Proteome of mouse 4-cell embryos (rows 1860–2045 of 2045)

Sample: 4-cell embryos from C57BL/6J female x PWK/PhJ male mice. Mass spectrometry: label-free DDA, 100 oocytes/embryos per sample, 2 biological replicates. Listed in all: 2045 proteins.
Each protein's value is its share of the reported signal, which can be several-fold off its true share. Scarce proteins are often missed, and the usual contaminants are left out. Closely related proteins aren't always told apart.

* Ythdf3 (YTH domain-containing family protein 3) — 5.2 ppm
* Luc7l3 (Luc7-like protein 3) — 5.2 ppm
* Srp68 (Signal recognition particle subunit SRP68) — 5.2 ppm
* Oog2 (Oogenesin-2) — 5.2 ppm
* Gpcpd1 (Glycerophosphocholine phosphodiesterase GPCPD1) — 5.1 ppm
* Trappc6b (Trafficking protein particle complex subunit 6B) — 5.1 ppm
* Nono (Non-POU domain-containing octamer-binding protein) — 5.1 ppm
* Lmf2 (Lipase maturation factor 2) — 5.1 ppm
* Mthfs (5-formyltetrahydrofolate cyclo-ligase) — 5.1 ppm
* Strip1 (Striatin-interacting protein 1) — 5.1 ppm
* Rps15 (Small ribosomal subunit protein uS19) — 5 ppm
* Eif2d (Eukaryotic translation initiation factor 2D) — 5 ppm
* Trappc11 (Trafficking protein particle complex subunit 11) — 5 ppm
* Rock1 (Rho-associated protein kinase 1) — 5 ppm
* Timm50 (Mitochondrial import inner membrane translocase subunit TIM50) — 4.9 ppm
* Luc7l2 (Putative RNA-binding protein Luc7-like 2) — 4.9 ppm
* Lgalsl (Galectin-related protein) — 4.9 ppm
* Plpp3 (Phospholipid phosphatase 3) — 4.8 ppm
* Akirin2 (Akirin-2) — 4.8 ppm
* Kpna4 (Importin subunit alpha-3) — 4.8 ppm
* Abhd11 (sn-1-specific diacylglycerol lipase ABHD11) — 4.8 ppm
* Birc6 (Dual E2 ubiquitin-conjugating enzyme/E3 ubiquitin-protein ligase BIRC6) — 4.8 ppm
* Acat2 (Acetyl-CoA acetyltransferase, cytosolic) — 4.8 ppm
* Ergic2 (Endoplasmic reticulum-Golgi intermediate compartment protein 2) — 4.8 ppm
* Snx11 (Sorting nexin-11) — 4.8 ppm
* Cars2 (Probable cysteine--tRNA ligase, mitochondrial) — 4.8 ppm
* Paqr6 (Membrane progestin receptor delta) — 4.8 ppm
* Pigt (GPI-anchor transamidase component PIGT) — 4.7 ppm
* Scoc (Short coiled-coil protein) — 4.7 ppm
* Clpx (ATP-dependent clpX-like chaperone, mitochondrial) — 4.7 ppm
* Ilf3 (Interleukin enhancer-binding factor 3) — 4.6 ppm
* Mix23 (Protein MIX23) — 4.6 ppm
* Hbs1l (HBS1-like protein) — 4.6 ppm
* Spg7 (Mitochondrial inner membrane m-AAA protease component paraplegin) — 4.6 ppm
* Kpna1 (Importin subunit alpha-5) — 4.6 ppm
* Cad (Multifunctional protein CAD) — 4.5 ppm
* Ndfip1 (NEDD4 family-interacting protein 1) — 4.5 ppm
* Map4k5 (Mitogen-activated protein kinase kinase kinase kinase 5) — 4.5 ppm
* Api5 (Apoptosis inhibitor 5) — 4.5 ppm
* Slc23a2 (Solute carrier family 23 member 2) — 4.5 ppm
* Pla2g15 (Lysosomal phospholipase A and acyltransferase) — 4.5 ppm
* Nup88 (Nuclear pore complex protein Nup88) — 4.4 ppm
* Exosc4 (Exosome complex component RRP41) — 4.4 ppm
* Gnl1 (Guanine nucleotide-binding protein-like 1) — 4.4 ppm
* Dr1 (Protein Dr1) — 4.4 ppm
* Pctp (Phosphatidylcholine transfer protein) — 4.4 ppm
* Calcoco2 (Calcium-binding and coiled-coil domain-containing protein 2) — 4.4 ppm
* Med4 (Mediator of RNA polymerase II transcription subunit 4) — 4.4 ppm
* Ssna1 (Microtubule nucleation factor SSNA1) — 4.4 ppm
* Gss (Glutathione synthetase) — 4.3 ppm
* Mdc1 (Mediator of DNA damage checkpoint protein 1) — 4.3 ppm
* Wdr26 (WD repeat-containing protein 26) — 4.3 ppm
* Far1 (Fatty acyl-CoA reductase 1) — 4.3 ppm
* Slc26a6 (Solute carrier family 26 member 6) — 4.3 ppm
* Rcc1 (Regulator of chromosome condensation) — 4.3 ppm
* Chp1 (Calcineurin B homologous protein 1) — 4.3 ppm
* Gfm2 (Ribosome-releasing factor 2, mitochondrial) — 4.3 ppm
* Wdr47 (WD repeat-containing protein 47) — 4.3 ppm
* Wdr77 (Methylosome protein WDR77) — 4.3 ppm
* Gart (Trifunctional purine biosynthetic protein adenosine-3) — 4.2 ppm
* Cdipt (CDP-diacylglycerol--inositol 3-phosphatidyltransferase) — 4.2 ppm
* Cyfip1 (Cytoplasmic FMR1-interacting protein 1) — 4.2 ppm
* Smarca5 (SWI/SNF-related matrix-associated actin-dependent regulator of chromatin subfamily A member 5) — 4.2 ppm
* Scrn2 (Secernin-2) — 4.2 ppm
* Fam91a1 (Protein FAM91A1) — 4.2 ppm
* Dpm3 (Dolichol-phosphate mannosyltransferase subunit 3) — 4.2 ppm
* Tmem41b (Transmembrane protein 41B) — 4.2 ppm
* Ddhd1 (Phospholipase DDHD1) — 4.2 ppm
* Rdh14 (Retinol dehydrogenase 14) — 4.1 ppm
* Hadh (Hydroxyacyl-coenzyme A dehydrogenase, mitochondrial) — 4.1 ppm
* Nipsnap3b (Protein NipSnap homolog 3B) — 4.1 ppm
* Spc24 (Kinetochore protein Spc24) — 4.1 ppm
* Wdr53 (WD repeat-containing protein 53) — 4 ppm
* Capn7 (Calpain-7) — 4 ppm
* Dtymk (Thymidylate kinase) — 4 ppm
* Trappc2l (Trafficking protein particle complex subunit 2-like protein) — 3.9 ppm
* Txndc2 (Thioredoxin domain-containing protein 2) — 3.9 ppm
* Trmt112 (Multifunctional methyltransferase subunit TRM112-like protein) — 3.9 ppm
* Rnf14 (E3 ubiquitin-protein ligase RNF14) — 3.8 ppm
* Nxn (Nucleoredoxin) — 3.8 ppm
* Stx2 (Syntaxin-2) — 3.8 ppm
* Cc2d1b (Coiled-coil and C2 domain-containing protein 1B) — 3.8 ppm
* Abl2 (Tyrosine-protein kinase ABL2) — 3.8 ppm
* Cnot11 (CCR4-NOT transcription complex subunit 11) — 3.8 ppm
* Hmces (Abasic site processing protein HMCES) — 3.8 ppm
* Ninj1 (Ninjurin-1) — 3.7 ppm
* Hmgcl (Hydroxymethylglutaryl-CoA lyase, mitochondrial) — 3.7 ppm
* Dennd11 (DENN domain-containing protein 11) — 3.7 ppm
* Xrcc5 (X-ray repair cross-complementing protein 5) — 3.6 ppm
* Pla2g12a (Group XIIA secretory phospholipase A2) — 3.6 ppm
* Gins4 (DNA replication complex GINS protein SLD5) — 3.6 ppm
* Ptrh2 (Peptidyl-tRNA hydrolase 2, mitochondrial) — 3.5 ppm
* Bcap29 (B-cell receptor-associated protein 29) — 3.5 ppm
* Epb41l3 (Band 4.1-like protein 3) — 3.5 ppm
* Herc4 (Probable E3 ubiquitin-protein ligase HERC4) — 3.5 ppm
* Sh3bgrl2 (SH3 domain-binding glutamic acid-rich-like protein 2) — 3.5 ppm
* Aspm (Abnormal spindle-like microcephaly-associated protein homolog) — 3.5 ppm
* Ranbp9 (Ran-binding protein 9) — 3.5 ppm
* Rfc2 (Replication factor C subunit 2) — 3.5 ppm
* Armc8 (Armadillo repeat-containing protein 8) — 3.5 ppm
* Ttyh3 (Protein tweety homolog 3) — 3.4 ppm
* Reep6 (Receptor expression-enhancing protein 6) — 3.4 ppm
* Uap1l1 (UDP-N-acetylhexosamine pyrophosphorylase-like protein 1) — 3.4 ppm
* Rfc5 (Replication factor C subunit 5) — 3.4 ppm
* Ssh3 (Protein phosphatase Slingshot homolog 3) — 3.4 ppm
* Vti1a (Vesicle transport through interaction with t-SNAREs homolog 1A) — 3.4 ppm
* Dctn3 (Dynactin subunit 3) — 3.3 ppm
* Q9CYI0 (Protein Njmu-R1) — 3.3 ppm
* Dcps (m7GpppX diphosphatase) — 3.2 ppm
* Tnpo2 (Transportin-2) — 3.2 ppm
* Crlf3 (Cytokine receptor-like factor 3) — 3.1 ppm
* Rela (Transcription factor p65) — 3.1 ppm
* Ralgps2 (Ras-specific guanine nucleotide-releasing factor RalGPS2) — 3.1 ppm
* Larp4 (La-related protein 4) — 3.1 ppm
* Rheb (GTP-binding protein Rheb) — 3.1 ppm
* Taf7 (Transcription initiation factor TFIID subunit 7) — 3.1 ppm
* Pmpca (Mitochondrial-processing peptidase subunit alpha) — 3 ppm
* Pmpcb (Mitochondrial-processing peptidase subunit beta) — 3 ppm
* Efcab14 (EF-hand calcium-binding domain-containing protein 14) — 3 ppm
* Slc30a9 (Proton-coupled zinc antiporter SLC30A9, mitochondrial) — 2.9 ppm
* Nup58 (Nucleoporin p58/p45) — 2.9 ppm
* Ndufa7 (NADH dehydrogenase [ubiquinone] 1 alpha subcomplex subunit 7) — 2.9 ppm
* Rsc1a1 (Regulatory solute carrier protein family 1 member 1) — 2.9 ppm
* Elavl1 (ELAV-like protein 1) — 2.8 ppm
* Capns1 (Calpain small subunit 1) — 2.8 ppm
* Ireb2 (Iron-responsive element-binding protein 2) — 2.8 ppm
* Fcsk (L-fucose kinase) — 2.8 ppm
* Tmem11 (Transmembrane protein 11, mitochondrial) — 2.8 ppm
* Gmppa (Mannose-1-phosphate guanylyltransferase regulatory subunit alpha) — 2.7 ppm
* Cherp (Calcium homeostasis endoplasmic reticulum protein) — 2.7 ppm
* Usp19 (Ubiquitin carboxyl-terminal hydrolase 19) — 2.6 ppm
* Wdr13 (WD repeat-containing protein 13) — 2.6 ppm
* Rnf11 (RING finger protein 11) — 2.6 ppm
* Mogs (Mannosyl-oligosaccharide glucosidase) — 2.5 ppm
* Depdc7 (DEP domain-containing protein 7) — 2.5 ppm
* Xpnpep3 (Xaa-Pro aminopeptidase 3) — 2.5 ppm
* Cdc37l1 (Hsp90 co-chaperone Cdc37-like 1) — 2.5 ppm
* Alyref/Alyref2 (THO complex subunit 4) — 2.4 ppm
* Mto1 (5-taurinomethyluridine-[tRNA] synthase subunit MTO1, mitochondrial) — 2.4 ppm
* Mtrex (Exosome RNA helicase MTR4) — 2.4 ppm
* Epn2 (Epsin-2) — 2.4 ppm
* Cwc27 (Spliceosome-associated protein CWC27 homolog) — 2.4 ppm
* Clptm1l (Lipid scramblase CLPTM1L) — 2.4 ppm
* Osbpl9 (Oxysterol-binding protein-related protein 9) — 2.4 ppm
* Cstf1 (Cleavage stimulation factor subunit 1) — 2.4 ppm
* Lin28a (Protein lin-28 homolog A) — 2.3 ppm
* Pofut2 (GDP-fucose protein O-fucosyltransferase 2) — 2.3 ppm
* Slc25a22 (Mitochondrial glutamate carrier 1) — 2.3 ppm
* Erlin1 (Erlin-1) — 2.2 ppm
* Nudcd3 (NudC domain-containing protein 3) — 2.1 ppm
* Esyt2 (Extended synaptotagmin-2) — 2.1 ppm
* Entpd1 (Ectonucleoside triphosphate diphosphohydrolase 1) — 2 ppm
* Tsg101 (Tumor susceptibility gene 101 protein) — 2 ppm
* Vps53 (Vacuolar protein sorting-associated protein 53 homolog) — 2 ppm
* Msh2 (DNA mismatch repair protein Msh2) — 2 ppm
* Tjp1 (Tight junction protein 1) — 1.8 ppm
* Ubr3 (E3 ubiquitin-protein ligase UBR3) — 1.7 ppm
* Snrpb2 (U2 small nuclear ribonucleoprotein B'') — 1.7 ppm
* Wasl (Actin nucleation-promoting factor WASL) — 1.7 ppm
* Cog2 (Conserved oligomeric Golgi complex subunit 2) — 1.7 ppm
* Them4 (Acyl-coenzyme A thioesterase THEM4) — 1.7 ppm
* Glce (D-glucuronyl C5-epimerase) — 1.7 ppm
* Xpo5 (Exportin-5) — 1.7 ppm
* Maea (E3 ubiquitin-protein transferase MAEA) — 1.6 ppm
* Dppa4 (Developmental pluripotency-associated protein 4) — 1.6 ppm
* Dhx36 (ATP-dependent DNA/RNA helicase DHX36) — 1.6 ppm
* Cog5 (Conserved oligomeric Golgi complex subunit 5) — 1.5 ppm
* Osbpl10 (Oxysterol-binding protein-related protein 10) — 1.4 ppm
* Ubac2 (Ubiquitin-associated domain-containing protein 2) — 1.4 ppm
* Wdsub1 (WD repeat, SAM and U-box domain-containing protein 1) — 1.3 ppm
* Rbm27 (RNA-binding protein 27) — 1.3 ppm
* Inppl1 (Phosphatidylinositol 3,4,5-trisphosphate 5-phosphatase 2) — 1.3 ppm
* Casp3 (Caspase-3) — 1.3 ppm
* Nelfa (Negative elongation factor A) — 1.3 ppm
* Ntmt1 (N-terminal Xaa-Pro-Lys N-methyltransferase 1) — 1.2 ppm
* Washc5 (WASH complex subunit 5) — 1.2 ppm
* Upf2 (Regulator of nonsense transcripts 2) — 1.2 ppm
* Ccdc90b (Coiled-coil domain-containing protein 90B, mitochondrial) — 1.2 ppm
* Cul5 (Cullin-5) — 1.2 ppm
* Nt5dc1 (5'-nucleotidase domain-containing protein 1) — 1.1 ppm
* Asap1 (Arf-GAP with SH3 domain, ANK repeat and PH domain-containing protein 1) — 1.1 ppm
* Vwa8 (von Willebrand factor A domain-containing protein 8) — 1 ppm
* Atp6v0a4 (V-type proton ATPase 116 kDa subunit a 4) — 0.93 ppm
* Haus2 (HAUS augmin-like complex subunit 2) — 0.62 ppm
* Lbp (Lipopolysaccharide-binding protein) — 0.34 ppm
* Sec24a (Protein transport protein Sec24A) — 0.31 ppm